# Bos taurus LONP1 Lon protease homolog, mitochondrial

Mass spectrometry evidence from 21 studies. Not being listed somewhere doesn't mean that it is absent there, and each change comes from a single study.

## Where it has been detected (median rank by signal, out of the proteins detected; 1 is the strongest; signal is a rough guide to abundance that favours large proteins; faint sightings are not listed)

kidney [no. 210 of 5200 (1 study)]
4-6 cell embryo [no. 130 of 1600 (1 study)]
embryo [no. 180 of 1700 (1 study)]
8-12 cell embryo [no. 180 of 1600 (1 study)]
rumen epithelium [no. 350 of 3000 (1 study)]
granulosa cells [no. 460 of 4100 (1 study)]
testis [no. 510 of 4400 (1 study)]
arcuate nucleus [no. 510 of 4300 (1 study)]
corpus luteum [no. 340 of 1700 (1 study)]
blastocyst [no. 440 of 2200 (2 studies, 180 to 710)]
cumulus cells [no. 460 of 2100 (1 study)]
sperm [no. 440 of 1700 (3 studies, 320 to 500)]
myoblasts [no. 740 of 4800 (1 study)]
MDBK cells [no. 860 of 3100 (1 study)]
anterior pituitary [no. 960 of 3800 (1 study)]
MDBK cells (Bos taurus with Caprine alphaherpesvirus 1) [no. 880 of 3100 (1 study)]
endometrial epithelial cells [no. 770 of 1700 (1 study)]
milk somatic cells [no. 980 of 1500 (1 study)]
peripheral blood lymphocytes [no. 1100 of 1900 (1 study)]
submandibular gland [no. 1600 of 3100 (1 study)]

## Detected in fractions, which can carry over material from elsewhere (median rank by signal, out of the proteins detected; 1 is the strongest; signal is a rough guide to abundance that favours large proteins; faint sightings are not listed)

heart, mitochondria [no. 250 of 3500 (1 study)]

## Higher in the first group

corpus luteum of German Fleckvieh dairy cows; estrous cycle day 8-12 vs day 5-7: 1.9× (n=8)
primary bovine myoblast lines derived from skeletal muscle and expanded in culture; conventional differentiation medium vs undifferentiated myoblasts in myoblast medium: 1.6× (n=2)